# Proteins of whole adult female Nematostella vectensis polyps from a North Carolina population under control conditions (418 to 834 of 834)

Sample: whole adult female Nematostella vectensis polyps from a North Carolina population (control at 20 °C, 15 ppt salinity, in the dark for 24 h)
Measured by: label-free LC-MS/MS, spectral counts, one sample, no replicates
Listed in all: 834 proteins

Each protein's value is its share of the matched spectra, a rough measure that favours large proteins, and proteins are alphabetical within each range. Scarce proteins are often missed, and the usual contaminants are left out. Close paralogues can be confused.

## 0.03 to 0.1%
gene name	description
A7SLW2	E2 NEDD8-conjugating enzyme
kynu	Kynureninase
NEMVEDRAFT_v1g102295	Clathrin/coatomer adaptor adaptin-like N-terminal domain-containing protein
NEMVEDRAFT_v1g102784	Aminopeptidase
NEMVEDRAFT_v1g102827	PDZ domain-containing protein
NEMVEDRAFT_v1g102934	MHD domain-containing protein
NEMVEDRAFT_v1g103092	Peptidyl-prolyl cis-trans isomerase D
NEMVEDRAFT_v1g103525	Uncharacterized protein
NEMVEDRAFT_v1g104083	CSD domain-containing protein
NEMVEDRAFT_v1g105253	Dystrophin
NEMVEDRAFT_v1g105540	Methanethiol oxidase
NEMVEDRAFT_v1g105779	Peptidase S1 domain-containing protein
NEMVEDRAFT_v1g105798	Uncharacterized protein
NEMVEDRAFT_v1g106239	Sulfotransferase domain-containing protein
NEMVEDRAFT_v1g106390	Tetraspanin
NEMVEDRAFT_v1g107027	Uncharacterized protein
NEMVEDRAFT_v1g107098	malate synthase
NEMVEDRAFT_v1g107875	Uncharacterized protein
NEMVEDRAFT_v1g109201	40S ribosomal protein S21
NEMVEDRAFT_v1g110002	PLAT domain-containing protein
NEMVEDRAFT_v1g111050	Heme-binding protein 1
NEMVEDRAFT_v1g111823	Thyroglobulin type-1 domain-containing protein
NEMVEDRAFT_v1g112507	RRM domain-containing protein
NEMVEDRAFT_v1g113598	Thyroglobulin type-1 domain-containing protein
NEMVEDRAFT_v1g114476	SRCR domain-containing protein
NEMVEDRAFT_v1g114506	Luciferin 4-monooxygenase
NEMVEDRAFT_v1g114611	RNA helicase
NEMVEDRAFT_v1g116697	Mitogen-activated protein kinase
NEMVEDRAFT_v1g116927	Cytochrome c oxidase subunit 5B, mitochondrial
NEMVEDRAFT_v1g118966	Uncharacterized protein
NEMVEDRAFT_v1g119959	Carboxylesterase type B domain-containing protein
NEMVEDRAFT_v1g120584	Trifunctional enzyme subunit beta, mitochondrial
NEMVEDRAFT_v1g120822	alpha-L-fucosidase
NEMVEDRAFT_v1g121800	Armadillo segment polarity protein
NEMVEDRAFT_v1g123220	Fibrinogen C-terminal domain-containing protein
NEMVEDRAFT_v1g124098	Coatomer subunit beta
NEMVEDRAFT_v1g12461	mRNA (guanine-N(7))-methyltransferase
NEMVEDRAFT_v1g124706	SRCR domain-containing protein
NEMVEDRAFT_v1g124889	Large ribosomal subunit protein eL22
NEMVEDRAFT_v1g124911	Peptidase S1 domain-containing protein
NEMVEDRAFT_v1g129106	peptidylprolyl isomerase
NEMVEDRAFT_v1g129274	Wiskott-Aldrich syndrome protein family member
NEMVEDRAFT_v1g129323	ENTH domain-containing protein
NEMVEDRAFT_v1g129467	Serine hydroxymethyltransferase
NEMVEDRAFT_v1g130600	non-specific serine/threonine protein kinase
NEMVEDRAFT_v1g130825	B30.2/SPRY domain-containing protein
NEMVEDRAFT_v1g131270	Hypoxanthine phosphoribosyltransferase
NEMVEDRAFT_v1g131967	Signal recognition particle subunit SRP68
NEMVEDRAFT_v1g132059	TCTP domain-containing protein
NEMVEDRAFT_v1g133516	VWFA domain-containing protein
NEMVEDRAFT_v1g133978	Apoptosis inhibitor 5
NEMVEDRAFT_v1g134675	Clathrin/coatomer adaptor adaptin-like N-terminal domain-containing protein
NEMVEDRAFT_v1g135493	non-specific serine/threonine protein kinase
NEMVEDRAFT_v1g136834	Xaa-Pro dipeptidyl-peptidase C-terminal domain-containing protein
NEMVEDRAFT_v1g137645	Aminomethyltransferase
NEMVEDRAFT_v1g137810	Luc7-like protein 3
NEMVEDRAFT_v1g138104	threonine--tRNA ligase
NEMVEDRAFT_v1g139520	Reticulon-like protein
NEMVEDRAFT_v1g140375	Adenylate kinase
NEMVEDRAFT_v1g142064	Uncharacterized protein
NEMVEDRAFT_v1g148607	Phospholipase A2-like central domain-containing protein
NEMVEDRAFT_v1g158093	Testin
NEMVEDRAFT_v1g158453	alpha-L-fucosidase
NEMVEDRAFT_v1g158576	Protein farnesyltransferase/geranylgeranyltransferase type-1 subunit alpha
NEMVEDRAFT_v1g158666	Guanine nucleotide-binding protein G(s) subunit alpha
NEMVEDRAFT_v1g159041	Ornithine aminotransferase
NEMVEDRAFT_v1g159077	Beta-centractin
NEMVEDRAFT_v1g159334	Pyruvate carboxylase
NEMVEDRAFT_v1g159589	40S ribosomal protein S15a
NEMVEDRAFT_v1g159761	Phosphomannomutase
NEMVEDRAFT_v1g160000	V-type proton ATPase subunit C
NEMVEDRAFT_v1g160179	CARD domain-containing protein
NEMVEDRAFT_v1g160314	Uncharacterized protein
NEMVEDRAFT_v1g160405	Uncharacterized protein
NEMVEDRAFT_v1g160432	Malate synthase
NEMVEDRAFT_v1g160437	Calcium-transporting ATPase
NEMVEDRAFT_v1g160446	Large ribosomal subunit protein uL23 N-terminal domain-containing protein
NEMVEDRAFT_v1g160743	Small ribosomal subunit protein uS7 domain-containing protein
NEMVEDRAFT_v1g161193	Nuclear migration protein nudC
NEMVEDRAFT_v1g161846	Vacuolar protein sorting-associated protein 35
NEMVEDRAFT_v1g161862	EF-hand domain-containing protein
NEMVEDRAFT_v1g162983	peptidylprolyl isomerase
NEMVEDRAFT_v1g163220	3-hydroxyacyl-CoA dehydrogenase type-2
NEMVEDRAFT_v1g164144	Glutathione reductase
NEMVEDRAFT_v1g164749	Obg-like ATPase 1
NEMVEDRAFT_v1g164983	phosphoethanolamine N-methyltransferase
NEMVEDRAFT_v1g165393	1,4-alpha-glucan branching enzyme
NEMVEDRAFT_v1g165664	40S ribosomal protein S14
NEMVEDRAFT_v1g165897	P-type domain-containing protein
NEMVEDRAFT_v1g165928	15-oxoprostaglandin 13-reductase
NEMVEDRAFT_v1g166010	Calcium-transporting ATPase
NEMVEDRAFT_v1g166091	non-specific serine/threonine protein kinase
NEMVEDRAFT_v1g166166	phosphoenolpyruvate carboxykinase (GTP)
NEMVEDRAFT_v1g166341	NADP-dependent oxidoreductase domain-containing protein
NEMVEDRAFT_v1g166897	Calcyclin-binding protein
NEMVEDRAFT_v1g167347	Proteasome subunit beta
NEMVEDRAFT_v1g167786	Probable glutamine--tRNA ligase
NEMVEDRAFT_v1g167825	Phospholipase B-like
NEMVEDRAFT_v1g168144	Copine-3
NEMVEDRAFT_v1g168356	TOG domain-containing protein
NEMVEDRAFT_v1g168885	Isoleucine--tRNA ligase, cytoplasmic
NEMVEDRAFT_v1g170150	D-3-phosphoglycerate dehydrogenase
NEMVEDRAFT_v1g170435	Bactericidal permeability-increasing protein
NEMVEDRAFT_v1g171064	NECAP PHear domain-containing protein
NEMVEDRAFT_v1g171134	Vesicle-fusing ATPase
NEMVEDRAFT_v1g171497	GOLD domain-containing protein
NEMVEDRAFT_v1g171629	Peptidase M24 domain-containing protein
NEMVEDRAFT_v1g171824	Spermatogenesis-associated protein 20-like TRX domain-containing protein
NEMVEDRAFT_v1g171940	Uncharacterized protein
NEMVEDRAFT_v1g172093	Serine/arginine-rich splicing factor 2
NEMVEDRAFT_v1g172396	40S ribosomal protein S19
NEMVEDRAFT_v1g172482	Ubiquitin carboxyl-terminal hydrolase 7
NEMVEDRAFT_v1g172574	U6 snRNA-associated Sm-like protein LSm2
NEMVEDRAFT_v1g172704	Dehydrogenase/reductase SDR family member 1
NEMVEDRAFT_v1g172911	Glycylpeptide N-tetradecanoyltransferase
NEMVEDRAFT_v1g173158	Aminotransferase class I/classII large domain-containing protein
NEMVEDRAFT_v1g173328	Probable D-lactate dehydrogenase, mitochondrial
NEMVEDRAFT_v1g173380	glycine dehydrogenase (aminomethyl-transferring)
NEMVEDRAFT_v1g173646	40S ribosomal protein S4
NEMVEDRAFT_v1g173898	Argininosuccinate synthase
NEMVEDRAFT_v1g174458	Reticulocalbin-3
NEMVEDRAFT_v1g174671	SUEL-type lectin domain-containing protein
NEMVEDRAFT_v1g174800	Enoyl-CoA hydratase domain-containing protein 3, mitochondrial
NEMVEDRAFT_v1g174872	Sarcosine dehydrogenase, mitochondrial
NEMVEDRAFT_v1g175253	Cytochrome c oxidase subunit 5A, mitochondrial
NEMVEDRAFT_v1g175287	aldehyde dehydrogenase (NAD(+))
NEMVEDRAFT_v1g175837	ADAM10 endopeptidase
NEMVEDRAFT_v1g176140	Cytochrome P450
NEMVEDRAFT_v1g177276	Dihydrolipoyl dehydrogenase
NEMVEDRAFT_v1g177484	40S ribosomal protein S26
NEMVEDRAFT_v1g178116	3-hydroxyisobutyrate dehydrogenase
NEMVEDRAFT_v1g178546	Elongation factor 1-gamma
NEMVEDRAFT_v1g178799	Small ribosomal subunit protein uS5
NEMVEDRAFT_v1g178888	Peptidase M3A/M3B catalytic domain-containing protein
NEMVEDRAFT_v1g179620	VOC domain-containing protein
NEMVEDRAFT_v1g179894	Proteasome subunit alpha type
NEMVEDRAFT_v1g179966	GrpE protein homolog
NEMVEDRAFT_v1g180651	Cathepsin L
NEMVEDRAFT_v1g180812	Histone H2A
NEMVEDRAFT_v1g181047	Electron transfer flavoprotein subunit alpha
NEMVEDRAFT_v1g181975	Succinate dehydrogenase [ubiquinone] iron-sulfur subunit, mitochondrial
NEMVEDRAFT_v1g182009	procollagen-proline 3-dioxygenase
NEMVEDRAFT_v1g182272	Parkin coregulated gene protein homolog
NEMVEDRAFT_v1g182326	Vacuolar protein sorting-associated protein 29
NEMVEDRAFT_v1g182709	Actin-related protein 2/3 complex subunit 5
NEMVEDRAFT_v1g183679	peptidylprolyl isomerase
NEMVEDRAFT_v1g183701	Peptidase M20 dimerisation domain-containing protein
NEMVEDRAFT_v1g184356	Hydroxysteroid dehydrogenase-like protein 2
NEMVEDRAFT_v1g184363	cystathionine gamma-lyase
NEMVEDRAFT_v1g184858	Asparagine--tRNA ligase, cytoplasmic
NEMVEDRAFT_v1g185023	RanBD1 domain-containing protein
NEMVEDRAFT_v1g185184	HMG box domain-containing protein
NEMVEDRAFT_v1g185216	histidine--tRNA ligase
NEMVEDRAFT_v1g185421	Eukaryotic peptide chain release factor subunit 1
NEMVEDRAFT_v1g185581	Exportin-2
NEMVEDRAFT_v1g186514	RuvB-like helicase
NEMVEDRAFT_v1g186704	CAP-Gly domain-containing protein
NEMVEDRAFT_v1g187173	Coatomer subunit alpha
NEMVEDRAFT_v1g187740	Protein transport protein SEC23
NEMVEDRAFT_v1g187927	protein-synthesizing GTPase
NEMVEDRAFT_v1g188407	AMP deaminase
NEMVEDRAFT_v1g188544	thioredoxin-disulfide reductase (NADPH)
NEMVEDRAFT_v1g188563	Amidase domain-containing protein
NEMVEDRAFT_v1g189134	Uncharacterized protein
NEMVEDRAFT_v1g189251	Uncharacterized protein
NEMVEDRAFT_v1g189255	26S proteasome regulatory subunit 7
NEMVEDRAFT_v1g189522	Ubiquitin-like modifier-activating enzyme 5
NEMVEDRAFT_v1g189712	Glucose-6-phosphate isomerase
NEMVEDRAFT_v1g189992	Alanine--tRNA ligase
NEMVEDRAFT_v1g190239	NADP-dependent oxidoreductase domain-containing protein
NEMVEDRAFT_v1g190441	Dihydropyrimidine dehydrogenase
NEMVEDRAFT_v1g190935	40S ribosomal protein S25
NEMVEDRAFT_v1g191440	T-complex protein 1 subunit beta
NEMVEDRAFT_v1g191557	dynamin GTPase
NEMVEDRAFT_v1g191692	ATP synthase subunit d, mitochondrial
NEMVEDRAFT_v1g191841	Peptidyl-prolyl cis-trans isomerase
NEMVEDRAFT_v1g191879	Inorganic pyrophosphatase
NEMVEDRAFT_v1g192342	DUF985 domain-containing protein
NEMVEDRAFT_v1g192479	Group XV phospholipase A2
NEMVEDRAFT_v1g193205	Ras-related protein Rab-11A
NEMVEDRAFT_v1g193399	Protein disulfide-isomerase
NEMVEDRAFT_v1g193535	Sorbitol dehydrogenase
NEMVEDRAFT_v1g194326	Voltage-dependent anion-selective channel protein 2
NEMVEDRAFT_v1g194841	Endophilin-A
NEMVEDRAFT_v1g194889	Epidermal retinol dehydrogenase 2
NEMVEDRAFT_v1g195005	26S proteasome non-ATPase regulatory subunit 6
NEMVEDRAFT_v1g195115	Importin subunit alpha
NEMVEDRAFT_v1g195118	Transgelin
NEMVEDRAFT_v1g196263	MACPF domain-containing protein
NEMVEDRAFT_v1g196524	Uncharacterized protein
NEMVEDRAFT_v1g196778	SCP domain-containing protein
NEMVEDRAFT_v1g197410	UspA domain-containing protein
NEMVEDRAFT_v1g197607	N-acetylgalactosamine kinase
NEMVEDRAFT_v1g198760	ShKT domain-containing protein
NEMVEDRAFT_v1g198796	alpha-L-fucosidase
NEMVEDRAFT_v1g198917	Protein lin-7 homolog
NEMVEDRAFT_v1g199428	Peptidase S1 domain-containing protein
NEMVEDRAFT_v1g199483	Coactosin-like protein
NEMVEDRAFT_v1g199717	Peptidase M14 domain-containing protein
NEMVEDRAFT_v1g199933	Ribokinase
NEMVEDRAFT_v1g200105	Uncharacterized protein
NEMVEDRAFT_v1g200173	Uncharacterized protein
NEMVEDRAFT_v1g200530	3-hydroxyacyl-CoA dehydrogenase
NEMVEDRAFT_v1g202059	Malate dehydrogenase
NEMVEDRAFT_v1g202084	Transcription factor BTF3
NEMVEDRAFT_v1g20232	Uncharacterized protein
NEMVEDRAFT_v1g202761	RRM domain-containing protein
NEMVEDRAFT_v1g202784	Uncharacterized protein
NEMVEDRAFT_v1g202815	Anaphylatoxin-like domain-containing protein
NEMVEDRAFT_v1g203613	VWFC domain-containing protein
NEMVEDRAFT_v1g203643	Uncharacterized protein
NEMVEDRAFT_v1g204742	Uncharacterized protein
NEMVEDRAFT_v1g204900	Class II aldolase/adducin N-terminal domain-containing protein
NEMVEDRAFT_v1g205348	Uncharacterized protein
NEMVEDRAFT_v1g205625	Aspartate--tRNA ligase, cytoplasmic
NEMVEDRAFT_v1g206996	Uncharacterized protein
NEMVEDRAFT_v1g207332	Chitin-binding type-4 domain-containing protein
NEMVEDRAFT_v1g207416	Hemicentin-1-like von Willebrand factor A domain-containing protein
NEMVEDRAFT_v1g207979	Uncharacterized protein
NEMVEDRAFT_v1g208279	Purple acid phosphatase
NEMVEDRAFT_v1g208385	Succinate--CoA ligase
NEMVEDRAFT_v1g208719	Uncharacterized protein
NEMVEDRAFT_v1g209103	Chitin-binding type-4 domain-containing protein
NEMVEDRAFT_v1g209417	EF-hand domain-containing protein
NEMVEDRAFT_v1g211642	Glycerol-3-phosphate dehydrogenase
NEMVEDRAFT_v1g212454	Cilia- and flagella-associated protein 36
NEMVEDRAFT_v1g214461	ShKT domain-containing protein
NEMVEDRAFT_v1g214753	Alanine--glyoxylate aminotransferase 2, mitochondrial
NEMVEDRAFT_v1g215469	Kazal-like domain-containing protein
NEMVEDRAFT_v1g215693	AAA+ ATPase domain-containing protein
NEMVEDRAFT_v1g216000	RRM domain-containing protein
NEMVEDRAFT_v1g216187	GST C-terminal domain-containing protein
NEMVEDRAFT_v1g216385	FERM, RhoGEF and pleckstrin domain-containing protein 2
NEMVEDRAFT_v1g216683	Chitin-binding type-4 domain-containing protein
NEMVEDRAFT_v1g216895	Calx-beta domain-containing protein
NEMVEDRAFT_v1g217091	Uncharacterized protein
NEMVEDRAFT_v1g218953	Ran GTPase-activating protein 1
NEMVEDRAFT_v1g219029	PCI domain-containing protein
NEMVEDRAFT_v1g219557	Elongation factor 1-delta
NEMVEDRAFT_v1g220404	Uncharacterized protein
NEMVEDRAFT_v1g221291	Uncharacterized protein
NEMVEDRAFT_v1g222210	Uncharacterized protein
NEMVEDRAFT_v1g223033	Uncharacterized protein
NEMVEDRAFT_v1g223602	Uncharacterized protein
NEMVEDRAFT_v1g224574	Core Histone H2A/H2B/H3 domain-containing protein
NEMVEDRAFT_v1g226219	NADH-ubiquinone oxidoreductase 75 kDa subunit, mitochondrial
NEMVEDRAFT_v1g227079	ADF-H domain-containing protein
NEMVEDRAFT_v1g227249	Glutaredoxin-2, mitochondrial
NEMVEDRAFT_v1g227398	Acetyltransferase component of pyruvate dehydrogenase complex
NEMVEDRAFT_v1g227960	Peptidase S1 domain-containing protein
NEMVEDRAFT_v1g229489	Arginine--tRNA ligase, cytoplasmic
NEMVEDRAFT_v1g229673	Elongation factor Tu
NEMVEDRAFT_v1g229912	Pleckstrin homology domain-containing family F member 2
NEMVEDRAFT_v1g231092	HIT domain-containing protein
NEMVEDRAFT_v1g232294	Sarcoplasmic reticulum histidine-rich calcium-binding protein
NEMVEDRAFT_v1g233533	Pyruvate dehydrogenase E1 component subunit alpha
NEMVEDRAFT_v1g233595	legumain
NEMVEDRAFT_v1g233881	Uncharacterized protein
NEMVEDRAFT_v1g234745	6-phosphofructo-2-kinase domain-containing protein
NEMVEDRAFT_v1g234753	V-type proton ATPase subunit a
NEMVEDRAFT_v1g234893	40S ribosomal protein S27
NEMVEDRAFT_v1g234970	Large ribosomal subunit protein uL2
NEMVEDRAFT_v1g235477	Uncharacterized protein
NEMVEDRAFT_v1g235516	Proteasome subunit alpha type
NEMVEDRAFT_v1g235624	Importin-5
NEMVEDRAFT_v1g235818	Small ribosomal subunit protein uS15
NEMVEDRAFT_v1g235862	E2 ubiquitin-conjugating enzyme
NEMVEDRAFT_v1g235970	Allantoate amidinohydrolase
NEMVEDRAFT_v1g236104	NADH dehydrogenase [ubiquinone] iron-sulfur protein 4, mitochondrial
NEMVEDRAFT_v1g236320	KOW domain-containing protein
NEMVEDRAFT_v1g236403	Acyl carrier protein
NEMVEDRAFT_v1g236578	Uncharacterized protein
NEMVEDRAFT_v1g236658	UspA domain-containing protein
NEMVEDRAFT_v1g236753	26S proteasome regulatory subunit 6B
NEMVEDRAFT_v1g236766	RNA helicase
NEMVEDRAFT_v1g236778	Nucleosome assembly protein 1-like 1
NEMVEDRAFT_v1g236786	small monomeric GTPase
NEMVEDRAFT_v1g236828	K Homology domain-containing protein
NEMVEDRAFT_v1g237060	CYRIA/CYRIB Rac1 binding domain-containing protein
NEMVEDRAFT_v1g237075	V-type proton ATPase subunit E
NEMVEDRAFT_v1g237177	S-adenosylmethionine synthase
NEMVEDRAFT_v1g237233	Thioredoxin domain-containing protein
NEMVEDRAFT_v1g237381	Dynein assembly factor with WD repeat domains 1
NEMVEDRAFT_v1g237514	Acyl-coenzyme A oxidase
NEMVEDRAFT_v1g237612	Perilipin
NEMVEDRAFT_v1g237812	UDP-glucose 4-epimerase
NEMVEDRAFT_v1g238243	ShKT domain-containing protein
NEMVEDRAFT_v1g238247	Major vault protein
NEMVEDRAFT_v1g238321	Aspartyl aminopeptidase
NEMVEDRAFT_v1g238452	Uncharacterized protein
NEMVEDRAFT_v1g238669	FAS1 domain-containing protein
NEMVEDRAFT_v1g238696	Glucosidase II subunit alpha
NEMVEDRAFT_v1g238813	DED domain-containing protein
NEMVEDRAFT_v1g238827	Uncharacterized protein
NEMVEDRAFT_v1g239074	Small ribosomal subunit protein uS17
NEMVEDRAFT_v1g239505	AAA+ ATPase domain-containing protein
NEMVEDRAFT_v1g239510	serine--tRNA ligase
NEMVEDRAFT_v1g239590	Urocanate hydratase
NEMVEDRAFT_v1g239871	ShKT domain-containing protein
NEMVEDRAFT_v1g239941	Long-chain-fatty-acid--CoA ligase
NEMVEDRAFT_v1g240187	EF-hand domain-containing protein
NEMVEDRAFT_v1g240229	NAC-A/B domain-containing protein
NEMVEDRAFT_v1g240553	Calponin-homology (CH) domain-containing protein
NEMVEDRAFT_v1g240580	Uncharacterized protein
NEMVEDRAFT_v1g240820	EGF-like domain-containing protein
NEMVEDRAFT_v1g241282	Uncharacterized protein
NEMVEDRAFT_v1g241439	cGMP-dependent protein kinase interacting domain-containing protein
NEMVEDRAFT_v1g241460	Fumarylacetoacetase
NEMVEDRAFT_v1g241492	Arp2/3 complex 34 kDa subunit
NEMVEDRAFT_v1g241784	Nucleophosmin
NEMVEDRAFT_v1g242045	Dihydropteridine reductase
NEMVEDRAFT_v1g242065	Uncharacterized protein
NEMVEDRAFT_v1g242223	Prohibitin
NEMVEDRAFT_v1g242253	UMOD/GP2/OIT3-like D8C domain-containing protein
NEMVEDRAFT_v1g242304	Dynactin subunit 2
NEMVEDRAFT_v1g242566	Large ribosomal subunit protein uL6
NEMVEDRAFT_v1g242737	Guanine nucleotide-binding protein subunit alpha
NEMVEDRAFT_v1g242783	Thioredoxin domain-containing protein
NEMVEDRAFT_v1g243067	S-formylglutathione hydrolase
NEMVEDRAFT_v1g243205	Non-haem dioxygenase N-terminal domain-containing protein
NEMVEDRAFT_v1g243257	Glutamine synthetase
NEMVEDRAFT_v1g243427	5'-nucleotidase
NEMVEDRAFT_v1g243534	Uncharacterized protein
NEMVEDRAFT_v1g243558	Ubiquinol-cytochrome C reductase hinge domain-containing protein
NEMVEDRAFT_v1g243581	Peroxin-19
NEMVEDRAFT_v1g243682	Uncharacterized protein
NEMVEDRAFT_v1g244062	SAFB-like transcription modulator
NEMVEDRAFT_v1g244226	Apple domain-containing protein
NEMVEDRAFT_v1g244349	Serine/arginine-rich splicing factor 2
NEMVEDRAFT_v1g244400	cGMP-dependent protein kinase
NEMVEDRAFT_v1g244701	Dystroglycan 1
NEMVEDRAFT_v1g244906	JmjC domain-containing protein
NEMVEDRAFT_v1g244951	AAA+ ATPase domain-containing protein
NEMVEDRAFT_v1g244996	Aerolysin-like C-terminal domain-containing protein
NEMVEDRAFT_v1g245160	Fumarylacetoacetase-like C-terminal domain-containing protein
NEMVEDRAFT_v1g245162	Small ribosomal subunit protein uS9
NEMVEDRAFT_v1g245240	Mutator-like transposase domain-containing protein
NEMVEDRAFT_v1g245394	Large ribosomal subunit protein uL30
NEMVEDRAFT_v1g245496	ZP domain-containing protein
NEMVEDRAFT_v1g245535	Uncharacterized protein
NEMVEDRAFT_v1g245679	Tudor domain-containing protein
NEMVEDRAFT_v1g245724	Glucosidase 2 subunit beta
NEMVEDRAFT_v1g245778	Uncharacterized protein
NEMVEDRAFT_v1g245801	Caprin-1 dimerization domain-containing protein
NEMVEDRAFT_v1g245819	vesicle-fusing ATPase
NEMVEDRAFT_v1g245960	Kinesin-like protein 6
NEMVEDRAFT_v1g245997	Nocturnin
NEMVEDRAFT_v1g246117	Thioredoxin domain-containing protein
NEMVEDRAFT_v1g246231	Gamma-interferon-inducible lysosomal thiol reductase
NEMVEDRAFT_v1g246617	Glycerol-3-phosphate dehydrogenase
NEMVEDRAFT_v1g246737	Uncharacterized protein
NEMVEDRAFT_v1g246818	Large ribosomal subunit protein uL29
NEMVEDRAFT_v1g246951	Glucose-6-phosphate 1-dehydrogenase
NEMVEDRAFT_v1g246958	UV excision repair protein RAD23
NEMVEDRAFT_v1g247042	PX domain-containing protein
NEMVEDRAFT_v1g247046	Leukotriene A(4) hydrolase
NEMVEDRAFT_v1g247335	Uncharacterized protein
NEMVEDRAFT_v1g247562	Protein NDRG3
NEMVEDRAFT_v1g247608	Adenylosuccinate synthetase
NEMVEDRAFT_v1g247826	GST C-terminal domain-containing protein
NEMVEDRAFT_v1g247874	Uncharacterized protein
NEMVEDRAFT_v1g248001	Sorting nexin-8
NEMVEDRAFT_v1g248025	Uncharacterized protein
NEMVEDRAFT_v1g248032	ATP synthase-coupling factor 6, mitochondrial
NEMVEDRAFT_v1g248415	Tudor domain-containing protein
NEMVEDRAFT_v1g248539	Ribosomal protein L19
NEMVEDRAFT_v1g248668	Beta-hexosaminidase
NEMVEDRAFT_v1g25425	heme oxygenase (biliverdin-producing)
NEMVEDRAFT_v1g35615	CUB domain-containing protein
NEMVEDRAFT_v1g40628	Dynein light intermediate chain
NEMVEDRAFT_v1g54798	RRM domain-containing protein
NEMVEDRAFT_v1g57994	V-SNARE coiled-coil homology domain-containing protein
NEMVEDRAFT_v1g60050	Clu domain-containing protein
NEMVEDRAFT_v1g70038	Uncharacterized protein
NEMVEDRAFT_v1g79078	26S proteasome non-ATPase regulatory subunit 13
NEMVEDRAFT_v1g80092	Calnexin
NEMVEDRAFT_v1g80798	PDZ GRASP-type domain-containing protein
NEMVEDRAFT_v1g80868	Integrin beta
NEMVEDRAFT_v1g81294	Golgi apparatus protein 1
NEMVEDRAFT_v1g81576	Glycine cleavage system H protein
NEMVEDRAFT_v1g81972	EF-hand domain-containing protein
NEMVEDRAFT_v1g836	Peptidase M14 domain-containing protein
NEMVEDRAFT_v1g83864	Peptidase S1 domain-containing protein
NEMVEDRAFT_v1g84327	Mesencephalic astrocyte-derived neurotrophic factor homolog
NEMVEDRAFT_v1g85624	UDP-N-acetylglucosamine diphosphorylase
NEMVEDRAFT_v1g85854	Large ribosomal subunit protein uL15
NEMVEDRAFT_v1g86003	Acyl-coenzyme A oxidase
NEMVEDRAFT_v1g86861	Aspartate aminotransferase
NEMVEDRAFT_v1g87200	transketolase
NEMVEDRAFT_v1g88355	Poly [ADP-ribose] polymerase
NEMVEDRAFT_v1g89170	EGF-like domain-containing protein
NEMVEDRAFT_v1g89359	Alpha-N-acetylglucosaminidase
NEMVEDRAFT_v1g89449	Maestro heat-like repeat-containing protein family member 1
NEMVEDRAFT_v1g89885	Nascent polypeptide-associated complex subunit alpha-like UBA domain-containing protein
NEMVEDRAFT_v1g90748	Translocon-associated protein subunit alpha
NEMVEDRAFT_v1g90754	NADH dehydrogenase [ubiquinone] flavoprotein 2, mitochondrial
NEMVEDRAFT_v1g91032	Leucine zipper transcription factor-like protein 1
NEMVEDRAFT_v1g91061	Uncharacterized protein
NEMVEDRAFT_v1g92223	ZU5 domain-containing protein
NEMVEDRAFT_v1g93721	Cytoplasmic aconitate hydratase
NEMVEDRAFT_v1g94285	Large ribosomal subunit protein uL14
NEMVEDRAFT_v1g95706	RNA helicase
NEMVEDRAFT_v1g96329	Ketoreductase domain-containing protein
NEMVEDRAFT_v1g98056	Syntaxin binding protein 1
NEMVEDRAFT_v1g98336	Peptidase M14 domain-containing protein
NEMVEDRAFT_v1g98917	Metalloendopeptidase
NEMVEDRAFT_v1g99833	SSD domain-containing protein
npc2-1	Niemann-Pick type C2 sterol transporter 1
Q0ZDL9	Tropomyosin 3
trypsinB	Trypsin-containing gene product B
v1g158749	Costars family protein v1g158749
v1g163572	Eukaryotic translation initiation factor 3 subunit E
v1g177083	Phosphotriesterase-related protein
v1g189306	Leucine-rich repeat protein soc-2 homolog
v1g192238	Eukaryotic translation initiation factor 3 subunit M
v1g220584	Hemerythrin-like protein
v1g235689	Eukaryotic translation initiation factor 3 subunit D